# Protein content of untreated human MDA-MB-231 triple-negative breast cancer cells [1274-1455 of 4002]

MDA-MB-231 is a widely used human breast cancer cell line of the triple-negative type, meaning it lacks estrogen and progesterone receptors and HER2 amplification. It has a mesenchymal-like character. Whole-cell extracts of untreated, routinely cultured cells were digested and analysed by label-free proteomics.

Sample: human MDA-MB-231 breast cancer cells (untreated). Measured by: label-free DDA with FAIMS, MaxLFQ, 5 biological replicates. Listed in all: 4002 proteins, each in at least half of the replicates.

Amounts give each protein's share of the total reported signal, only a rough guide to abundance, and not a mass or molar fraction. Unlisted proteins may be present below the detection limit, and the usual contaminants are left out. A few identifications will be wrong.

Delta(14)-sterol reductase LBR (LBR) [Q14739]: 96 ppm; Procollagen galactosyltransferase 1 (COLGALT1) [Q8NBJ5]: 96 ppm; Membrane-associated guanylate kinase, WW and PDZ domain-containing protein 1 (MAGI1) [Q96QZ7]: 96 ppm; Chromodomain-helicase-DNA-binding protein 4 (CHD4) [Q14839]: 95 ppm; RNA cytidine acetyltransferase (NAT10) [Q9H0A0]: 95 ppm; TIP41-like protein (TIPRL) [O75663]: 95 ppm; Pyrroline-5-carboxylate reductase 1, mitochondrial (PYCR1) [P32322]: 95 ppm; Endoplasmic reticulum-Golgi intermediate compartment protein 1 (ERGIC1) [Q969X5]: 95 ppm; Ubiquitin-like protein 5 (UBL5) [Q9BZL1]: 95 ppm; Phosphoserine phosphatase (PSPH) [P78330]: 95 ppm; Rho guanine nucleotide exchange factor 1 (ARHGEF1) [Q92888]: 94 ppm; Translation initiation factor eIF2B subunit alpha (EIF2B1) [Q14232]: 94 ppm; CUB domain-containing protein 1 (CDCP1) [Q9H5V8]: 94 ppm; Pyruvate dehydrogenase E1 component subunit alpha, somatic form, mitochondrial (PDHA1) [P08559]: 94 ppm; Histone acetyltransferase type B catalytic subunit (HAT1) [O14929]: 94 ppm; WD repeat-containing protein 3 (WDR3) [Q9UNX4]: 94 ppm; COP9 signalosome complex subunit 4 (COPS4) [Q9BT78]: 94 ppm; La-related protein 1 (LARP1) [Q6PKG0]: 94 ppm.
Calcium/calmodulin-dependent protein kinase type II subunit delta (CAMK2D) [Q13557]: 94 ppm; DnaJ homolog subfamily C member 7 (DNAJC7) [Q99615]: 94 ppm; SPATS2-like protein (SPATS2L) [Q9NUQ6]: 93 ppm; Synaptophysin like 1 (SYPL1) [C9JYN0]: 93 ppm; Programmed cell death protein 4 (PDCD4) [Q53EL6]: 93 ppm; Thioredoxin-like protein 1 (TXNL1) [O43396]: 93 ppm; Translation initiation factor eIF2B subunit delta (EIF2B4) [Q9UI10]: 93 ppm; Glycylpeptide N-tetradecanoyltransferase 1 (NMT1) [P30419]: 93 ppm; Histone H1.10 (H1-10) [Q92522]: 93 ppm; RNA-binding protein 12 (RBM12) [Q9NTZ6]: 93 ppm; E3 ubiquitin-protein ligase RNF126 (RNF126) [Q9BV68]: 93 ppm, found in 4 of 5; COP9 signalosome complex subunit 8 (COPS8) [Q99627]: 93 ppm; RNA-binding protein 4 (RBM4) [Q9BWF3]: 93 ppm; Nucleoporin Nup43 (NUP43) [Q8NFH3]: 92 ppm; Mannosyl-oligosaccharide glucosidase (MOGS) [Q13724]: 92 ppm; Receptor expression-enhancing protein 5 (REEP5) [Q00765]: 92 ppm; Acylglycerol kinase, mitochondrial (AGK) [Q53H12]: 92 ppm; Isopentenyl-diphosphate Delta-isomerase 1 (IDI1) [Q13907]: 92 ppm.
Mitochondrial import receptor subunit TOM70 (TOMM70) [O94826]: 92 ppm; Ras-related protein Rab-21 (RAB21) [Q9UL25]: 92 ppm; Guanine nucleotide-binding protein subunit alpha-11 (GNA11) [P29992]: 92 ppm; Laminin subunit beta-2 (LAMB2) [P55268]: 92 ppm, found in 4 of 5; Protein S100-A16 (S100A16) [Q96FQ6]: 91 ppm; Pyruvate dehydrogenase E1 component subunit beta, mitochondrial (PDHB) [P11177]: 91 ppm; Myb-binding protein 1A (MYBBP1A) [Q9BQG0]: 91 ppm; Exosome complex component MTR3 (EXOSC6) [Q5RKV6]: 91 ppm; U4/U6 small nuclear ribonucleoprotein Prp3 (PRPF3) [O43395]: 91 ppm; RNA-binding protein PNO1 (PNO1) [Q9NRX1]: 91 ppm; Signal recognition particle receptor subunit alpha (SRPRA) [P08240]: 91 ppm; Ubiquitin-protein ligase E3C (UBE3C) [Q15386]: 91 ppm; Golgin subfamily A member 3 (GOLGA3) [Q08378]: 91 ppm; Cytoplasmic 60S subunit biogenesis factor ZNF622 (ZNF622) [Q969S3]: 91 ppm; Protein ERGIC-53 (LMAN1) [P49257]: 91 ppm; Serrate RNA effector molecule homolog (SRRT) [Q9BXP5]: 91 ppm; Acyl-protein thioesterase 2 (LYPLA2) [O95372]: 91 ppm; Muscleblind-like protein 1 (MBNL1) [Q9NR56]: 91 ppm.
PDZ domain-containing protein GIPC1 (GIPC1) [O14908]: 90 ppm; E3 SUMO-protein ligase RanBP2 (RANBP2) [P49792]: 90 ppm; NADH-cytochrome b5 reductase 1 (CYB5R1) [Q9UHQ9]: 90 ppm; Delta(24)-sterol reductase (DHCR24) [Q15392]: 90 ppm; DnaJ homolog subfamily B member 11 (DNAJB11) [Q9UBS4]: 90 ppm; Mitochondrial 2-oxoglutarate/malate carrier protein (SLC25A11) [Q02978]: 90 ppm; Nuclear pore complex protein Nup153 (NUP153) [P49790]: 90 ppm; Cytosolic purine 5'-nucleotidase (NT5C2) [P49902]: 90 ppm; CAAX prenyl protease 1 homolog (ZMPSTE24) [O75844]: 90 ppm; Cytoplasmic FMR1-interacting protein 1 (CYFIP1) [Q7L576]: 90 ppm; Procollagen-lysine,2-oxoglutarate 5-dioxygenase 1 (PLOD1) [Q02809]: 89 ppm; AP-2 complex subunit sigma (AP2S1) [P53680]: 89 ppm; Chaperone Ric-8A (RIC8A) [Q9NPQ8]: 89 ppm; U2 snRNP-associated SURP motif-containing protein (U2SURP) [O15042]: 89 ppm; Double-stranded RNA-binding protein Staufen homolog 1 (STAU1) [O95793]: 89 ppm; Vesicle-associated membrane protein 8 (VAMP8) [Q9BV40]: 89 ppm; Structural maintenance of chromosomes protein 3 (SMC3) [Q9UQE7]: 89 ppm; Cysteine-rich protein 2 (CRIP2) [P52943]: 89 ppm.
Constitutive coactivator of PPAR-gamma-like protein 1 (FAM120A) [Q9NZB2]: 89 ppm; Structural maintenance of chromosomes protein 1A (SMC1A) [Q14683]: 89 ppm; Thioredoxin domain-containing protein 12 (TXNDC12) [O95881]: 89 ppm; Serine palmitoyltransferase 1 (SPTLC1) [O15269]: 89 ppm; Membrane-associated progesterone receptor component 1 (PGRMC1) [O00264]: 89 ppm; High affinity cationic amino acid transporter 1 (SLC7A1) [P30825]: 88 ppm; SUN domain-containing protein 2 (SUN2) [Q9UH99]: 88 ppm; Vacuolar protein sorting-associated protein 26A (VPS26A) [O75436]: 88 ppm; Serine/arginine repetitive matrix protein 2 (SRRM2) [Q9UQ35]: 88 ppm; Protein PBDC1 (PBDC1) [Q9BVG4]: 88 ppm; Cytochrome b-c1 complex subunit 7 (UQCRB) [P14927]: 88 ppm; Sulfide:quinone oxidoreductase, mitochondrial (SQOR) [Q9Y6N5]: 88 ppm; Alpha-soluble NSF attachment protein (NAPA) [P54920]: 88 ppm; Nuclear pore glycoprotein p62 (NUP62) [P37198]: 88 ppm; Oxysterol-binding protein-related protein 3 (OSBPL3) [Q9H4L5]: 88 ppm; DNA fragmentation factor subunit alpha (DFFA) [O00273]: 87 ppm; Rho guanine nucleotide exchange factor 2 (ARHGEF2) [Q92974]: 87 ppm; SNW domain-containing protein 1 (SNW1) [Q13573]: 87 ppm.
PALM2-AKAP2 fusion protein (PALM2AKAP2) [Q9Y2D5]: 87 ppm; N-alpha-acetyltransferase 10 (NAA10) [P41227]: 87 ppm; Polypeptide N-acetylgalactosaminyltransferase 2 (GALNT2) [Q10471]: 87 ppm; Synaptogyrin-2 (SYNGR2) [O43760]: 87 ppm; ATP-dependent RNA helicase DHX30 (DHX30) [Q7L2E3]: 87 ppm; Serine/threonine-protein kinase N2 (PKN2) [Q16513]: 87 ppm; Coronin-7 (CORO7) [P57737]: 87 ppm; Syntaxin-5 (STX5) [Q13190]: 87 ppm; Septin-10 (SEPTIN10) [Q9P0V9]: 87 ppm; Endophilin-A2 (SH3GL1) [Q99961]: 87 ppm; Crk-like protein (CRKL) [P46109]: 86 ppm; Importin subunit alpha-7 (KPNA6) [O60684]: 86 ppm; TAR DNA-binding protein 43 (TARDBP) [Q13148]: 86 ppm; Protein HEXIM1 (HEXIM1) [O94992]: 86 ppm; Serine/threonine-protein phosphatase PP1-gamma catalytic subunit (PPP1CC) [P36873]: 86 ppm; Tyrosine-protein kinase BAZ1B (BAZ1B) [Q9UIG0]: 86 ppm; 3-mercaptopyruvate sulfurtransferase (MPST) [P25325]: 86 ppm; Fatty acid CoA ligase Acsl3 (ACSL3) [O95573]: 86 ppm.
Thimet oligopeptidase (THOP1) [P52888]: 85 ppm; Isocitrate dehydrogenase [NADP], mitochondrial (IDH2) [P48735]: 85 ppm; Vesicle-fusing ATPase (NSF) [P46459]: 85 ppm; GrpE protein homolog 1, mitochondrial (GRPEL1) [Q9HAV7]: 85 ppm; Synaptobrevin homolog YKT6 (YKT6) [O15498]: 85 ppm; Hepatoma-derived growth factor-related protein 2 (HDGFL2) [Q7Z4V5]: 85 ppm; Nuclear inhibitor of protein phosphatase 1 (PPP1R8) [Q12972]: 85 ppm; Serine/threonine-protein kinase Nek7 (NEK7) [Q8TDX7]: 85 ppm; Signal transducer and activator of transcription 1-alpha/beta (STAT1) [P42224]: 85 ppm; Cell division cycle and apoptosis regulator protein 1 (CCAR1) [Q8IX12]: 85 ppm; Symplekin (SYMPK) [Q92797]: 84 ppm; Tyrosine-protein phosphatase non-receptor type 11 (PTPN11) [Q06124]: 84 ppm; U4/U6 small nuclear ribonucleoprotein Prp4 (PRPF4) [O43172]: 84 ppm; DNA replication licensing factor MCM5 (MCM5) [P33992]: 84 ppm; Aldo-keto reductase family 1 member A1 (AKR1A1) [P14550]: 84 ppm; Insulin-like growth factor-binding protein 7 (IGFBP7) [Q16270]: 84 ppm; Coatomer subunit zeta-1 (COPZ1) [P61923]: 84 ppm; ATP synthase peripheral stalk subunit d, mitochondrial (ATP5PD) [O75947]: 84 ppm.
Apoptosis-inducing factor 1, mitochondrial (AIFM1) [O95831]: 84 ppm; Mitogen-activated protein kinase 1 (MAPK1) [P28482]: 84 ppm; Casein kinase II subunit alpha' (CSNK2A2) [P19784]: 84 ppm; E3 ubiquitin-protein ligase TRIM56 (TRIM56) [Q9BRZ2]: 84 ppm; THO complex subunit 2 (THOC2) [Q8NI27]: 84 ppm; Replication factor C subunit 5 (RFC5) [P40937]: 83 ppm; Developmentally-regulated GTP-binding protein 2 (DRG2) [P55039]: 83 ppm; Pescadillo homolog (PES1) [O00541]: 83 ppm; DNA replication licensing factor MCM7 (MCM7) [P33993]: 83 ppm; Secretory carrier-associated membrane protein 2 (SCAMP2) [O15127]: 83 ppm; Aspartyl aminopeptidase (DNPEP) [Q9ULA0]: 83 ppm; Serine/threonine-protein kinase VRK1 (VRK1) [Q99986]: 83 ppm; BRO1 domain-containing protein BROX (BROX) [Q5VW32]: 82 ppm; Nuclear pore complex protein Nup155 (NUP155) [O75694]: 82 ppm; Drebrin (DBN1) [Q16643]: 82 ppm; Cullin-4B (CUL4B) [Q13620]: 82 ppm; AP-1 complex subunit beta-1 (AP1B1) [Q10567]: 82 ppm; Dolichol-phosphate mannosyltransferase subunit 1 (DPM1) [O60762]: 82 ppm, found in 4 of 5.
C-terminal-binding protein 1 (CTBP1) [Q13363]: 82 ppm; Aldehyde dehydrogenase X, mitochondrial (ALDH1B1) [P30837]: 82 ppm; Calcium-binding protein 39 (CAB39) [Q9Y376]: 81 ppm; Poly(A) polymerase alpha (PAPOLA) [P51003]: 81 ppm; Endoplasmic reticulum aminopeptidase 1 (ERAP1) [Q9NZ08]: 81 ppm; N-alpha-acetyltransferase 25, NatB auxiliary subunit (NAA25) [Q14CX7]: 81 ppm; LRP chaperone MESD (MESD) [Q14696]: 81 ppm; ER membrane protein complex subunit 5 (MMGT1) [Q8N4V1]: 81 ppm; GDP-fucose protein O-fucosyltransferase 1 (POFUT1) [Q9H488]: 81 ppm; WD repeat-containing protein 26 (WDR26) [Q9H7D7]: 81 ppm; Copper transport protein ATOX1 (ATOX1) [O00244]: 81 ppm; Focal adhesion kinase 1 (PTK2) [Q05397]: 81 ppm; ATP-dependent 6-phosphofructokinase, muscle type (PFKM) [P08237]: 81 ppm; D-aminoacyl-tRNA deacylase 1 (DTD1) [Q8TEA8]: 81 ppm; Histone deacetylase 1 (HDAC1) [Q13547]: 81 ppm; Protein transport protein Sec31A (SEC31A) [O94979]: 80 ppm; PAT complex subunit CCDC47 (CCDC47) [Q96A33]: 80 ppm; Dipeptidyl peptidase 9 (DPP9) [Q86TI2]: 80 ppm.
Putative hydrolase DDAH2 (DDAH2) [O95865]: 80 ppm; RNA-binding protein FXR2 (FXR2) [P51116]: 80 ppm; Arfaptin-1 (ARFIP1) [P53367]: 80 ppm; EH domain-containing protein 4 (EHD4) [Q9H223]: 80 ppm; Prolyl 4-hydroxylase subunit alpha-1 (P4HA1) [P13674]: 80 ppm; Tripeptidyl-peptidase 2 (TPP2) [P29144]: 80 ppm; Echinoderm microtubule-associated protein-like 4 (EML4) [Q9HC35]: 80 ppm; Queuosine 5'-phosphate N-glycosylase/hydrolase (QNG1) [Q5T6V5]: 79 ppm; Transcription elongation factor SPT6 (SUPT6H) [Q7KZ85]: 79 ppm; 6-phosphogluconolactonase (PGLS) [O95336]: 79 ppm; Guanine nucleotide-binding protein-like 3 (GNL3) [Q9BVP2]: 79 ppm; Pyrroline-5-carboxylate reductase 2 (PYCR2) [Q96C36]: 79 ppm; NADH dehydrogenase [ubiquinone] 1 alpha subcomplex subunit 9, mitochondrial (NDUFA9) [Q16795]: 79 ppm; Protein RER1 (RER1) [O15258]: 79 ppm; BOS complex subunit NOMO2 (NOMO2/NOMO3) [Q5JPE7]: 79 ppm; Tyrosine-protein phosphatase non-receptor type 23 (PTPN23) [Q9H3S7]: 79 ppm; Large ribosomal subunit protein uL1m (MRPL1) [Q9BYD6]: 79 ppm; Anillin (ANLN) [Q9NQW6]: 79 ppm.
Acetyl-CoA carboxylase 1 (ACACA) [Q13085]: 79 ppm; Endophilin-B2 (SH3GLB2) [Q9NR46]: 79 ppm.